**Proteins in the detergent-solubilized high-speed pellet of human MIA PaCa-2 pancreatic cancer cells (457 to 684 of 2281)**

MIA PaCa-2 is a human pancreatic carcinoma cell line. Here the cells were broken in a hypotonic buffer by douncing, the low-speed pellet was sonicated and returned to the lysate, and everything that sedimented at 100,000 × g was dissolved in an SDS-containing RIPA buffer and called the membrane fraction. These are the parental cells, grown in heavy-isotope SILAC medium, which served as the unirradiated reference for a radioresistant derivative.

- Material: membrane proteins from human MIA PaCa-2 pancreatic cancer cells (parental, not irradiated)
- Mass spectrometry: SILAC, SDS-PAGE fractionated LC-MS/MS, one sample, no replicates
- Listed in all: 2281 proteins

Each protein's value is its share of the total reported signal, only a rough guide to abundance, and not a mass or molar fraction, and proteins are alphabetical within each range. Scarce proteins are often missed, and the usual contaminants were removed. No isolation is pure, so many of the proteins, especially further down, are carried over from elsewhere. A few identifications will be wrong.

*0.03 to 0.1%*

| gene name | description | usual location |
| --- | --- | --- |
| ACTR3 | Actin-related protein 3 | cytoplasm and cytoskeleton |
| AFG3L2 | Mitochondrial inner membrane m-AAA protease component AFG3L2 | mitochondrion |
| AGK | Acylglycerol kinase, mitochondrial | mitochondrion |
| AHCY | Adenosylhomocysteinase | cytoplasm and melanosome |
| AIMP1 | Aminoacyl tRNA synthase complex-interacting multifunctional protein 1 | nucleus and cytoplasm |
| ANXA7 | Annexin A7 |  |
| APEX1 | DNA repair nuclease/redox regulator APEX1 | nucleus and nucleolus |
| API5 | Apoptosis inhibitor 5 | nucleus and cytoplasm |
| ATP5PD | ATP synthase peripheral stalk subunit d, mitochondrial | mitochondrion |
| BZW1 | eIF5-mimic protein 2 |  |
| CLTA | Clathrin light chain A | cytoplasmic vesicle membrane and membrane |
| COPS3 | COP9 signalosome complex subunit 3 | cytoplasm and nucleus |
| CSNK2A2 | Casein kinase II subunit alpha' | nucleus and cytoplasm |
| DCTN2 | Dynactin subunit 2 | cytoplasm and cytoskeleton |
| DHX15 | ATP-dependent RNA helicase DHX15 | nucleus and nucleolus |
| DNAJA1 | DnaJ homolog subfamily A member 1 | membrane and cytoplasm |
| EIF2S2 | Eukaryotic translation initiation factor 2 subunit 2 | cytoplasm and cytosol |
| EIF3D | Eukaryotic translation initiation factor 3 subunit D | cytoplasm |
| ERP29 | Endoplasmic reticulum resident protein 29 | endoplasmic reticulum and melanosome |
| ESYT1 | Extended synaptotagmin-1 | endoplasmic reticulum and cell membrane |
| FAF2 | FAS-associated factor 2 | cytoplasm and lipid droplet |
| FDFT1 | Squalene synthase | endoplasmic reticulum |
| FTL | Ferritin light chain | cytoplasmic vesicle and autophagosome |
| HLA-A | HLA class I histocompatibility antigen, A alpha chain | cell membrane and endoplasmic reticulum |
| HNRNPUL2 | Heterogeneous nuclear ribonucleoprotein U-like protein 2 | nucleus |
| HSD17B10 | 3-hydroxyacyl-CoA dehydrogenase type-2 | mitochondrion |
| KHDRBS1 | KH domain-containing, RNA-binding, signal transduction-associated protein 1 | nucleus and cytoplasm |
| MOGS | Mannosyl-oligosaccharide glucosidase | endoplasmic reticulum |
| MRPS22 | Small ribosomal subunit protein mS22 | mitochondrion |
| MSH2 | DNA mismatch repair protein Msh2 | nucleus and chromosome |
| MTREX | Exosome RNA helicase MTR4 | nucleus and nucleoplasm |
| NUDT21 | Cleavage and polyadenylation specificity factor subunit 5 | nucleus and cytoplasm |
| OAT | Ornithine aminotransferase, mitochondrial | mitochondrion |
| PGAM5 | Serine/threonine-protein phosphatase PGAM5, mitochondrial | mitochondrion |
| PHGDH | D-3-phosphoglycerate dehydrogenase |  |
| PRDX2 | Peroxiredoxin-2 | cytoplasm |
| PSMD4 | 26S proteasome non-ATPase regulatory subunit 4 |  |
| PSMD5 | 26S proteasome non-ATPase regulatory subunit 5 |  |
| PSMD6 | 26S proteasome non-ATPase regulatory subunit 6 |  |
| PSMD8 | 26S proteasome non-ATPase regulatory subunit 8 |  |
| RAB6A | Ras-related protein Rab-6A | Golgi and cytoplasmic vesicle |
| RPL29 | Large ribosomal subunit protein eL29 | cytoplasm |
| RPS23 | Small ribosomal subunit protein uS12 | cytoplasm and cytosol |
| RPS27 | Small ribosomal subunit protein eS27 | cytoplasm and nucleus |
| SARNP | SAP domain-containing ribonucleoprotein | nucleus |
| SDHA | Succinate dehydrogenase [ubiquinone] flavoprotein subunit, mitochondrial | mitochondrion |
| SF3B2 | Splicing factor 3B subunit 2 | nucleus |
| SLC25A3 | Solute carrier family 25 member 3 | mitochondrion |
| SMC1A | Structural maintenance of chromosomes protein 1A | nucleus and chromosome |
| SMC2 | Structural maintenance of chromosomes protein 2 | nucleus and cytoplasm |
| SPTBN1 | Spectrin beta chain, non-erythrocytic 1 | cytoplasm and cytoskeleton |
| SSB | Lupus La protein | nucleus |
| SSR1 | Translocon-associated protein subunit alpha | endoplasmic reticulum |
| TMEM43 | Transmembrane protein 43 | endoplasmic reticulum and nucleus |
| TMPO | Lamina-associated polypeptide 2, isoform alpha | nucleus and chromosome |
| TPT1 | Translationally-controlled tumor protein | cytoplasm |
| TUBB2A/TUBB2B | Tubulin beta-2A chain | cytoplasm and cytoskeleton |
| UQCRC1 | Cytochrome b-c1 complex subunit 1, mitochondrial | mitochondrion |
| YARS2 | Tyrosine--tRNA ligase, mitochondrial | mitochondrion |

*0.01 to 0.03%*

| gene | protein | usual location |
| --- | --- | --- |
| ACAA2 | 3-ketoacyl-CoA thiolase, mitochondrial | mitochondrion |
| ACTR1A | Alpha-centractin | cytoplasm and cytoskeleton |
| ADAR | Double-stranded RNA-specific adenosine deaminase | cytoplasm and nucleus |
| AGPS | Alkyldihydroxyacetonephosphate synthase, peroxisomal | peroxisome |
| ALDH18A1 | Delta-1-pyrroline-5-carboxylate synthase | mitochondrion |
| ALDH3A2 | Aldehyde dehydrogenase family 3 member A2 | microsome membrane and endoplasmic reticulum |
| ARCN1 | Coatomer subunit delta | cytoplasm and Golgi |
| ATP5F1D | ATP synthase F(1) complex subunit delta, mitochondrial | mitochondrion |
| ATP5ME | ATP synthase F(0) complex subunit e, mitochondrial | mitochondrion |
| ATP6V1A | V-type proton ATPase catalytic subunit A | cytoplasm and cytosol |
| B2M | Beta-2-microglobulin | secreted and cell surface |
| BCLAF1 | Bcl-2-associated transcription factor 1 | cytoplasm and nucleus |
| BZW2 | eIF5-mimic protein 1 | cytoplasm |
| CALR | Calreticulin | endoplasmic reticulum and cytoplasm |
| CAPRIN1 | Caprin-1 | cytoplasm and cytoplasmic ribonucleoprotein granule |
| CBX1 | Chromobox protein homolog 1 | nucleus |
| CBX5 | Chromobox protein homolog 5 | nucleus and chromosome |
| CCDC47 | PAT complex subunit CCDC47 | endoplasmic reticulum and rough endoplasmic reticulum membrane |
| CEBPZ | CCAAT/enhancer-binding protein zeta | nucleus |
| CHTOP | Chromatin target of PRMT1 protein | nucleus and nucleolus |
| COPB1 | Coatomer subunit beta | cytoplasm and Golgi |
| COPS2 | COP9 signalosome complex subunit 2 | cytoplasm and nucleus |
| CRYZ | Quinone oxidoreductase | cytoplasm |
| CSNK2B | Casein kinase II subunit beta | nucleus |
| CYB5R3 | NADH-cytochrome b5 reductase 3 | endoplasmic reticulum and mitochondrion |
| DAP3 | Small ribosomal subunit protein mS29 | mitochondrion |
| DCTN1 | Dynactin subunit 1 | cytoplasm and cytoskeleton |
| DDB1 | DNA damage-binding protein 1 | cytoplasm and nucleus |
| DDX47 | Probable ATP-dependent RNA helicase DDX47 | nucleus and nucleolus |
| DECR1 | 2,4-dienoyl-CoA reductase [(3E)-enoyl-CoA-producing], mitochondrial | mitochondrion |
| DHX30 | ATP-dependent RNA helicase DHX30 | cytoplasm and mitochondrion |
| DNAJA2 | DnaJ homolog subfamily A member 2 | membrane |
| DNAJB1 | DnaJ homolog subfamily B member 1 | cytoplasm and nucleus |
| DNAJB11 | DnaJ homolog subfamily B member 11 | endoplasmic reticulum |
| DNM1L | Dynamin-1-like protein | cytoplasm and cytosol |
| DOCK11 | Dedicator of cytokinesis protein 11 |  |
| DRG1 | Developmentally-regulated GTP-binding protein 1 | nucleus and cytoplasm |
| EEF1E1 | Eukaryotic translation elongation factor 1 epsilon-1 | cytoplasm and cytosol |
| EIF1AX/EIF1AY | Eukaryotic translation initiation factor 1A, X-chromosomal | cytoplasm |
| EIF3G | Eukaryotic translation initiation factor 3 subunit G | cytoplasm and nucleus |
| EIF3H | Eukaryotic translation initiation factor 3 subunit H | cytoplasm |
| EIF3J | Eukaryotic translation initiation factor 3 subunit J | cytoplasm |
| EIF5 | Eukaryotic translation initiation factor 5 | cytoplasm |
| EIF5A/EIF5AL1 | Eukaryotic translation initiation factor 5A-1 | cytoplasm and nucleus |
| EMD | Emerin | nucleus |
| ERH | Enhancer of rudimentary homolog | nucleus |
| ERMP1 | Endoplasmic reticulum metallopeptidase 1 | endoplasmic reticulum |
| FAU | Ubiquitin-like FUBI-ribosomal protein eS30 fusion protein | cytoplasm and nucleus |
| FEN1 | Flap endonuclease 1 | nucleus and nucleolus |
| FKBP4 | Peptidyl-prolyl cis-trans isomerase FKBP4 | cytoplasm and cytosol |
| FXR1 | RNA-binding protein FXR1 | cytoplasm and cytoplasmic ribonucleoprotein granule |
| GET3 | ATPase GET3 | cytoplasm and endoplasmic reticulum |
| GNG5 | Guanine nucleotide-binding protein G(I)/G(S)/G(O) subunit gamma-5 | cell membrane |
| GTF2I | General transcription factor II-I | cytoplasm and nucleus |
| H1-10 | Histone H1.10 | nucleus and chromosome |
| HDAC2/HDAC1 | Histone deacetylase 2 | nucleus and cytoplasm |
| IARS2 | Isoleucine--tRNA ligase, mitochondrial | mitochondrion |
| IDH3A | Isocitrate dehydrogenase [NAD] subunit alpha, mitochondrial | mitochondrion |
| KHSRP | Far upstream element-binding protein 2 | nucleus and cytoplasm |
| LAMP2 | Lysosome-associated membrane glycoprotein 2 | lysosome and endosome membrane |
| LMAN1 | Protein ERGIC-53 | endoplasmic reticulum and Golgi |
| LMAN2 | Vesicular integral-membrane protein VIP36 | endoplasmic reticulum and Golgi |
| LRRC47 | Leucine-rich repeat-containing protein 47 |  |
| MAPK1 | Mitogen-activated protein kinase 1 | cytoplasm and cytoskeleton |
| MCM5 | DNA replication licensing factor MCM5 | nucleus and chromosome |
| MRPL1 | Large ribosomal subunit protein uL1m | mitochondrion |
| MRPL12 | Large ribosomal subunit protein bL12m | mitochondrion |
| MRPL19 | Large ribosomal subunit protein bL19m | mitochondrion |
| MRPL39 | Large ribosomal subunit protein mL39 | mitochondrion |
| MRPS27 | Small ribosomal subunit protein mS27 | cytoplasm and mitochondrion |
| MRPS34 | Small ribosomal subunit protein mS34 | mitochondrion |
| MRPS7 | Small ribosomal subunit protein uS7m | mitochondrion |
| MRTO4 | mRNA turnover protein 4 homolog | nucleus and nucleolus |
| NACA | Nascent polypeptide-associated complex subunit alpha | cytoplasm and nucleus |
| NDUFA9 | NADH dehydrogenase [ubiquinone] 1 alpha subcomplex subunit 9, mitochondrial | mitochondrion |
| NDUFB10 | NADH dehydrogenase [ubiquinone] 1 beta subcomplex subunit 10 | mitochondrion |
| NDUFS2 | NADH dehydrogenase [ubiquinone] iron-sulfur protein 2, mitochondrial | mitochondrion |
| NDUFS3 | NADH dehydrogenase [ubiquinone] iron-sulfur protein 3, mitochondrial | mitochondrion |
| NIFK | MKI67 FHA domain-interacting nucleolar phosphoprotein | nucleus and nucleolus |
| NIPSNAP1 | Protein NipSnap homolog 1 | mitochondrion |
| NME1 | Nucleoside diphosphate kinase A | cytoplasm and nucleus |
| NOC3L | Nucleolar complex protein 3 homolog | nucleus and nucleolus |
| NOLC1 | Nucleolar and coiled-body phosphoprotein 1 | nucleus and nucleolus |
| NPM3 | Nucleoplasmin-3 | nucleus and nucleolus |
| NSDHL | Sterol-4-alpha-carboxylate 3-dehydrogenase, decarboxylating | endoplasmic reticulum and lipid droplet |
| NUDC | Nuclear migration protein nudC | cytoplasm and cytoskeleton |
| NUP155 | Nuclear pore complex protein Nup155 | nucleus and nuclear pore complex |
| PABPC4 | Polyadenylate-binding protein 4 | cytoplasm |
| PABPN1 | Polyadenylate-binding protein 2 | nucleus and cytoplasm |
| PCYOX1 | Prenylcysteine oxidase 1 | lysosome |
| PCYT1A/PCYT1B | Choline-phosphate cytidylyltransferase A | cytoplasm and cytosol |
| PDAP1 | 28 kDa heat- and acid-stable phosphoprotein |  |
| PDCD10 | Programmed cell death protein 10 | cytoplasm and Golgi |
| PDCD6 | Programmed cell death protein 6 | endoplasmic reticulum and cytoplasmic vesicle |
| PDHA1 | Pyruvate dehydrogenase E1 component subunit alpha, somatic form, mitochondrial | mitochondrion |
| PELP1 | Proline-, glutamic acid- and leucine-rich protein 1 | nucleus and nucleolus |
| PFKL | ATP-dependent 6-phosphofructokinase, liver type | cytoplasm |
| PFKP | ATP-dependent 6-phosphofructokinase, platelet type | cytoplasm |
| PGRMC1 | Membrane-associated progesterone receptor component 1 | microsome membrane and smooth endoplasmic reticulum membrane |
| PLOD1 | Procollagen-lysine,2-oxoglutarate 5-dioxygenase 1 | rough endoplasmic reticulum membrane |
| PODXL | Podocalyxin | apical cell membrane and cell projection |
| POLDIP2 | Polymerase delta-interacting protein 2 | mitochondrion and nucleus |
| POLR2B | DNA-directed RNA polymerase II subunit RPB2 | nucleus |
| PPP2CA/PPP2CB | Serine/threonine-protein phosphatase 2A catalytic subunit alpha isoform | cytoplasm and nucleus |
| PRDX3 | Thioredoxin-dependent peroxide reductase, mitochondrial | mitochondrion and cytoplasm |
| PRDX6 | Peroxiredoxin-6 | cytoplasm and lysosome |
| PRPF6 | Pre-mRNA-processing factor 6 | nucleus and nucleoplasm |
| PRPSAP2 | Phosphoribosyl pyrophosphate synthase-associated protein 2 |  |
| PSMB4 | Proteasome subunit beta type-4 | cytoplasm and nucleus |
| PSME3 | Proteasome activator complex subunit 3 | nucleus and cytoplasm |
| RAB27B | Ras-related protein Rab-27B | membrane and late endosome |
| RAD50 | DNA repair protein RAD50 | nucleus and chromosome |
| RALB | Ras-related protein Ral-B | cell membrane and midbody |
| RANGAP1 | Ran GTPase-activating protein 1 | cytoplasm and nucleus |
| RAP1B/RAP1BL | Ras-related protein Rap-1b | cell membrane and cytoplasm |
| RBM25 | RNA-binding protein 25 | nucleus and cytoplasm |
| RBM3 | RNA-binding protein 3 | nucleus and cytoplasm |
| RBM39 | RNA-binding protein 39 | nucleus |
| RBM4/RBM4B | RNA-binding protein 4 | nucleus and nucleolus |
| RDH11 | Retinol dehydrogenase 11 | endoplasmic reticulum |
| RFC4 | Replication factor C subunit 4 | nucleus |
| RPL18A | Large ribosomal subunit protein eL20 | cytoplasm |
| RPL31 | Large ribosomal subunit protein eL31 | cytoplasm |
| RPL38 | Large ribosomal subunit protein eL38 | cytoplasm |
| RPN2 | Dolichyl-diphosphooligosaccharide--protein glycosyltransferase subunit 2 | endoplasmic reticulum |
| RPS28 | Small ribosomal subunit protein eS28 | cytoplasm and cytosol |
| RRBP1 | Ribosome-binding protein 1 | endoplasmic reticulum |
| RRP12 | RRP12-like protein | nucleus and nucleolus |
| RRS1 | Ribosome biogenesis regulatory protein homolog | nucleus and nucleolus |
| S100A13 | Protein S100-A13 | cytoplasm and secreted |
| SAR1A | Small COPII coat GTPase SAR1A | endoplasmic reticulum and Golgi |
| SEC22B | Vesicle-trafficking protein SEC22b | endoplasmic reticulum and Golgi |
| SEC23A | Protein transport protein Sec23A | cytoplasmic vesicle and copii-coated vesicle membrane |
| SEPTIN2 | Septin-2 | cytoplasm and cytoskeleton |
| SEPTIN7 | Septin-7 | cytoplasm and chromosome |
| SNRNP70 | U1 small nuclear ribonucleoprotein 70 kDa | nucleus and nucleoplasm |
| SNRPG/SNRPGP15 | Small nuclear ribonucleoprotein G | cytoplasm and cytosol |
| SNU13 | NHP2-like protein 1 | nucleus and nucleolus |
| SNX3 | Sorting nexin-3 | early endosome and cytoplasmic vesicle |
| SRP68 | Signal recognition particle subunit SRP68 | cytoplasm and nucleus |
| SRP72 | Signal recognition particle subunit SRP72 | cytoplasm and endoplasmic reticulum |
| SRP9 | Signal recognition particle 9 kDa protein | cytoplasm |
| SRRT | Serrate RNA effector molecule homolog | nucleus and nucleoplasm |
| SSBP1 | Single-stranded DNA-binding protein, mitochondrial | mitochondrion |
| STRAP | Serine-threonine kinase receptor-associated protein | cytoplasm and nucleus |
| SUPT16H | FACT complex subunit SPT16 | nucleus and chromosome |
| SYNE1 | Nesprin-1 | nucleus and cytoplasm |
| TARS1 | Threonine--tRNA ligase 1, cytoplasmic | cytoplasm |
| TBRG4 | FAST kinase domain-containing protein 4 | mitochondrion |
| TECR | Very-long-chain enoyl-CoA reductase | endoplasmic reticulum |
| TEX10 | Testis-expressed protein 10 | nucleus and nucleoplasm |
| THOC6 | THO complex subunit 6 | nucleus |
| THRAP3 | Thyroid hormone receptor-associated protein 3 | nucleus and nucleoplasm |
| TLN1 | Talin-1 | cell projection and ruffle membrane |
| TMX1 | Thioredoxin-related transmembrane protein 1 | endoplasmic reticulum and mitochondrion |
| TNPO1 | Transportin-1 | cytoplasm and nucleus |
| TPR | Nucleoprotein TPR | nucleus and nuclear pore complex |
| TRA2B | Transformer-2 protein homolog beta | nucleus |
| TUBB3 | Tubulin beta-3 chain | cytoplasm and cytoskeleton |
| TUBG1/TUBG2 | Tubulin gamma-1 chain | cytoplasm and cytoskeleton |
| TXN | Thioredoxin | nucleus and cytoplasm |
| TXNDC5 | Thioredoxin domain-containing protein 5 | endoplasmic reticulum |
| TXNL1 | Thioredoxin-like protein 1 | cytoplasm and nucleus |
| UCHL5 | Ubiquitin carboxyl-terminal hydrolase isozyme L5 | cytoplasm and nucleus |
| UFD1 | Ubiquitin recognition factor in ER-associated degradation protein 1 | nucleus and cytoplasm |
| UGGT1 | UDP-glucose:glycoprotein glucosyltransferase 1 | endoplasmic reticulum |
| UQCRFS1/UQCRFS1P1 | Cytochrome b-c1 complex subunit Rieske, mitochondrial | mitochondrion |
| XPO7 | Exportin-7 | cytoplasm and nucleus |
| YWHAH | 14-3-3 protein eta |  |